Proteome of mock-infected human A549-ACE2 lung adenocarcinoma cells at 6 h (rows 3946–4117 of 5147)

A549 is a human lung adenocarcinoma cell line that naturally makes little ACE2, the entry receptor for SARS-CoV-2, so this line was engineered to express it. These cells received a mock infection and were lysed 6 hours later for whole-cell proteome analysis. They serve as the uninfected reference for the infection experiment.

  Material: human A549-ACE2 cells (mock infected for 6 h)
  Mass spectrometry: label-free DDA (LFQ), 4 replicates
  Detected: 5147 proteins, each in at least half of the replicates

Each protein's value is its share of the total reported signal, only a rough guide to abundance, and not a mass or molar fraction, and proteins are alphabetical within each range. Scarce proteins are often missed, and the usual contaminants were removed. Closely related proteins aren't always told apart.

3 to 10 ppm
  ACSF3 (Malonate--CoA ligase ACSF3, mitochondrial) [Q4G176]
  ACTR5 (Actin-related protein 5) [Q9H9F9]
  ADD2 (Beta-adducin) [P35612]
  AKAP9 (A-kinase anchor protein 9) [Q99996]
  ALG1 (Chitobiosyldiphosphodolichol beta-mannosyltransferase) [Q9BT22]
  ALG2 (Alpha-1,3/1,6-mannosyltransferase ALG2) [Q9H553]
  ANKMY2 (Ankyrin repeat and MYND domain-containing protein 2) [Q8IV38]
  ANKS1A (Ankyrin repeat and SAM domain-containing protein 1A) [Q92625]
  ARAF (Serine/threonine-protein kinase A-Raf) [P10398]
  ARHGAP35 (Rho GTPase-activating protein 35) [Q9NRY4]
  ARHGAP5 (Rho GTPase-activating protein 5) [Q13017]
  ASPSCR1 (Tether containing UBX domain for GLUT4) [Q9BZE9]
  ASS1 (Argininosuccinate synthase) [P00966]
  B3GLCT (Beta-1,3-glucosyltransferase) [Q6Y288]
  BABAM2 (BRISC and BRCA1-A complex member 2) [Q9NXR7]
  BAG4 (BAG family molecular chaperone regulator 4) [O95429]
  BLOC1S1 (Biogenesis of lysosome-related organelles complex 1 subunit 1) [P78537]
  BOLA3 (BolA-like protein 3) [Q53S33]
  C17orf75 (Protein Njmu-R1) [Q9HAS0]
  C1D (Nuclear nucleic acid-binding protein C1D) [Q13901]
  C6orf120 (UPF0669 protein C6orf120) [Q7Z4R8]
  CACTIN (Splicing factor Cactin) [Q8WUQ7]
  CAND2 (Cullin-associated NEDD8-dissociated protein 2) [O75155]
  CARNMT1 (Carnosine N-methyltransferase) [Q8N4J0]
  CAV2 (Caveolin-2) [P51636]
  CBL (E3 ubiquitin-protein ligase CBL) [P22681]
  CD320 (CD320 antigen) [Q9NPF0]
  CDC23 (Cell division cycle protein 23 homolog) [Q9UJX2]
  CDK13 (Cyclin-dependent kinase 13) [Q14004]
  CHCHD6 (MICOS complex subunit MIC25) [Q9BRQ6]
  CHMP1B (Charged multivesicular body protein 1b) [Q7LBR1]
  CNOT4 (CCR4-NOT transcription complex subunit 4) [O95628]
  COG7 (Conserved oligomeric Golgi complex subunit 7) [P83436]
  COMTD1 (Catechol O-methyltransferase domain-containing protein 1) [Q86VU5]
  COQ3 (Ubiquinone biosynthesis O-methyltransferase, mitochondrial) [Q9NZJ6]
  COX7B (Cytochrome c oxidase subunit 7B, mitochondrial) [P24311]
  CRAT (Carnitine O-acetyltransferase) [P43155]
  CSTF2T (Cleavage stimulation factor subunit 2 tau variant) [Q9H0L4]
  CTDSPL2 (CTD small phosphatase-like protein 2) [Q05D32]
  CTU2 (Cytoplasmic tRNA 2-thiolation protein 2) [Q2VPK5]
  CXXC1 (CXXC-type zinc finger protein 1) [Q9P0U4]
  DCTN5 (Dynactin subunit 5) [Q9BTE1]
  DEF6 (Differentially expressed in FDCP 6 homolog) [Q9H4E7]
  DERL1 (Derlin-1) [Q9BUN8]
  DFFB (DNA fragmentation factor subunit beta) [O76075]
  DNAJC19 (Mitochondrial import inner membrane translocase subunit TIM14) [Q96DA6]
  DNASE2 (Deoxyribonuclease-2-alpha) [O00115]
  DSN1 (Kinetochore-associated protein DSN1 homolog) [Q9H410]
  EAPP (E2F-associated phosphoprotein) [Q56P03]
  ECE1 (Endothelin-converting enzyme 1) [P42892]
  EHMT1 (Histone-lysine N-methyltransferase EHMT1) [Q9H9B1]
  EIF4ENIF1 (Eukaryotic translation initiation factor 4E transporter) [Q9NRA8]
  EMC10 (ER membrane protein complex subunit 10) [Q5UCC4]
  EMC6 (ER membrane protein complex subunit 6) [Q9BV81]
  ERI1 (3'-5' exoribonuclease 1) [Q8IV48]
  ERI3 (ERI1 exoribonuclease 3) [O43414]
  F11R (Junctional adhesion molecule A) [Q9Y624]
  FHL2 (Four and a half LIM domains protein 2) [Q14192]
  FN1 (Fibronectin) [P02751]
  FNBP4 (Formin-binding protein 4) [Q8N3X1]
  FOXRED1 (FAD-dependent oxidoreductase domain-containing protein 1) [Q96CU9]
  GALE (UDP-glucose 4-epimerase) [Q14376]
  GDPD1 (Lysophospholipase D GDPD1) [Q8N9F7]
  GGA2 (ADP-ribosylation factor-binding protein GGA2) [Q9UJY4]
  GM2A (Ganglioside GM2 activator) [P17900]
  GMNN (Geminin) [O75496]
  GOSR1 (Golgi SNAP receptor complex member 1) [O95249]
  GPALPP1 (GPALPP motifs-containing protein 1) [Q8IXQ4]
  GPATCH11 (G patch domain-containing protein 11) [Q8N954]
  GPATCH8 (G patch domain-containing protein 8) [Q9UKJ3]
  GRK2 (Beta-adrenergic receptor kinase 1) [P25098]
  GRN (Progranulin) [P28799]
  GTPBP6 (Putative GTP-binding protein 6) [O43824]
  HERC2 (E3 ubiquitin-protein ligase HERC2) [O95714]
  HLCS (Biotin--protein ligase) [P50747]
  HTRA2 (Serine protease HTRA2, mitochondrial) [O43464]
  IL18 (Interleukin-18) [Q14116]
  IMPACT (Protein IMPACT) [Q9P2X3]
  INTS4 (Integrator complex subunit 4) [Q96HW7]
  INTS6 (Integrator complex subunit 6) [Q9UL03]
  KCMF1 (E3 ubiquitin-protein ligase KCMF1) [Q9P0J7]
  KCTD3 (BTB/POZ domain-containing protein KCTD3) [Q9Y597]
  KDM2A (Lysine-specific demethylase 2A) [Q9Y2K7]
  KIAA1143 (Uncharacterized protein KIAA1143) [Q96AT1]
  KTI12 (Protein KTI12 homolog) [Q96EK9]
  LMO7 (LIM domain only protein 7) [Q8WWI1]
  LRCH3 (DISP complex protein LRCH3) [Q96II8]
  LRRC41 (Leucine-rich repeat-containing protein 41) [Q15345]
  MALSU1 (Mitochondrial assembly of ribosomal large subunit protein 1) [Q96EH3]
  MAPT (Microtubule-associated protein tau) [P10636]
  MCU (Calcium uniporter protein, mitochondrial) [Q8NE86]
  MED15 (Mediator of RNA polymerase II transcription subunit 15) [Q96RN5]
  MGAT2 (Alpha-1,6-mannosyl-glycoprotein 2-beta-N-acetylglucosaminyltransferase) [Q10469]
  MINDY3 (Ubiquitin carboxyl-terminal hydrolase MINDY-3) [Q9H8M7]
  MIOS (GATOR2 complex protein MIOS) [Q9NXC5]
  MIS12 (Protein MIS12 homolog) [Q9H081]
  MLST8 (Target of rapamycin complex subunit LST8) [Q9BVC4]
  MNAT1 (CDK-activating kinase assembly factor MAT1) [P51948]
  MORC2 (ATPase MORC2) [Q9Y6X9]
  MRPS18C (Small ribosomal subunit protein bS18m) [Q9Y3D5]
  MRPS33 (Small ribosomal subunit protein mS33) [Q9Y291]
  MT-ND5 (NADH-ubiquinone oxidoreductase chain 5) [P03915]
  MTFP1 (Mitochondrial fission process protein 1) [Q9UDX5]
  MVB12A (Multivesicular body subunit 12A) [Q96EY5]
  NAA30 (N-alpha-acetyltransferase 30) [Q147X3]
  NCEH1 (Neutral cholesterol ester hydrolase 1) [Q6PIU2]
  NCOR1 (Nuclear receptor corepressor 1) [O75376]
  NDUFA11 (NADH dehydrogenase [ubiquinone] 1 alpha subcomplex subunit 11) [Q86Y39]
  NDUFC2/NDUFC2-KCTD14 (NADH dehydrogenase [ubiquinone] 1 subunit C2) [O95298]
  NECTIN2 (Nectin-2) [Q92692]
  NHEJ1 (Non-homologous end-joining factor 1) [Q9H9Q4]
  NISCH (Nischarin) [Q9Y2I1]
  NOA1 (Nitric oxide-associated protein 1) [Q8NC60]
  NUDT4 (Diphosphoinositol polyphosphate phosphohydrolase 2) [Q9NZJ9]
  NUP42 (Nucleoporin NUP42) [O15504]
  PCGF6 (Polycomb group RING finger protein 6) [Q9BYE7]
  PCNT (Pericentrin) [O95613]
  PDCL (Phosducin-like protein) [Q13371]
  PLD3 (5'-3' exonuclease PLD3) [Q8IV08]
  PNISR (Arginine/serine-rich protein PNISR) [Q8TF01]
  PODXL (Podocalyxin) [O00592]
  POLB (DNA polymerase beta) [P06746]
  POM121C (Nuclear envelope pore membrane protein POM 121C) [A8CG34]
  PPP1R9B (Neurabin-2) [Q96SB3]
  PPP4R1 (Serine/threonine-protein phosphatase 4 regulatory subunit 1) [Q8TF05]
  PTGFRN (Prostaglandin F2 receptor negative regulator) [Q9P2B2]
  PTGR2 (Prostaglandin reductase 2) [Q8N8N7]
  R3HDM1 (R3H domain-containing protein 1) [Q15032]
  RAD51AP1 (RAD51-associated protein 1) [Q96B01]
  RADX (RPA-related protein RADX) [Q6NSI4]
  RB1 (Retinoblastoma-associated protein) [P06400]
  RBM4B (RNA-binding protein 4B) [Q9BQ04]
  RBP1 (Retinol-binding protein 1) [P09455]
  RNF25 (E3 ubiquitin-protein ligase RNF25) [Q96BH1]
  RP2 (Protein XRP2) [O75695]
  RPP14 (Ribonuclease P protein subunit p14) [O95059]
  RPP25L (Ribonuclease P protein subunit p25-like protein) [Q8N5L8]
  RSRC1 (Serine/Arginine-related protein 53) [Q96IZ7]
  SCRN2 (Secernin-2) [Q96FV2]
  SERINC1 (Serine incorporator 1) [Q9NRX5]
  SFT2D3 (Vesicle transport protein SFT2C) [Q587I9]
  SLC25A12 (Electrogenic aspartate/glutamate antiporter SLC25A12, mitochondrial) [O75746]
  SLC35B2 (Adenosine 3'-phospho 5'-phosphosulfate transporter 1) [Q8TB61]
  SLC35F6 (Solute carrier family 35 member F6) [Q8N357]
  SLC39A7 (Zinc transporter SLC39A7) [Q92504]
  SLIT1 (Slit homolog 1 protein) [O75093]
  SLU7 (Pre-mRNA-splicing factor SLU7) [O95391]
  SOX9 (Transcription factor SOX-9) [P48436]
  SPG21 (Maspardin) [Q9NZD8]
  STK38 (Serine/threonine-protein kinase 38) [Q15208]
  SULT1A4/SULT1A3/SULT1A1 (Sulfotransferase 1A4) [P0DMN0]
  TBC1D10B (TBC1 domain family member 10B) [Q4KMP7]
  THEM6 (Protein THEM6) [Q8WUY1]
  THG1L (Probable tRNA(His) guanylyltransferase) [Q9NWX6]
  THNSL1 (Threonine synthase-like 1) [Q8IYQ7]
  TIPIN (TIMELESS-interacting protein) [Q9BVW5]
  TRAPPC8 (Trafficking protein particle complex subunit 8) [Q9Y2L5]
  TRIP11 (Thyroid receptor-interacting protein 11) [Q15643]
  TSSC4 (U5 small nuclear ribonucleoprotein TSSC4) [Q9Y5U2]
  TTF2 (Transcription termination factor 2) [Q9UNY4]
  TUBGCP4 (Gamma-tubulin complex component 4) [Q9UGJ1]
  UQCC1 (Ubiquinol-cytochrome c reductase complex assembly factor 1) [Q9NVA1]
  USP8 (Ubiquitin carboxyl-terminal hydrolase 8) [P40818]
  UTP23 (rRNA-processing protein UTP23 homolog) [Q9BRU9]
  VPS13C (Intermembrane lipid transfer protein VPS13C) [Q709C8]
  VRK2 (Serine/threonine-protein kinase VRK2) [Q86Y07]
  WRAP53 (Telomerase Cajal body protein 1) [Q9BUR4]
  ZC3H13 (Zinc finger CCCH domain-containing protein 13) [Q5T200]
  ZIC2 (Zinc finger protein ZIC 2) [O95409]
  ZMYM3 (Zinc finger MYM-type protein 3) [Q14202]
  ZNF148 (Zinc finger protein 148) [Q9UQR1]
  ZNF330 (Zinc finger protein 330) [Q9Y3S2]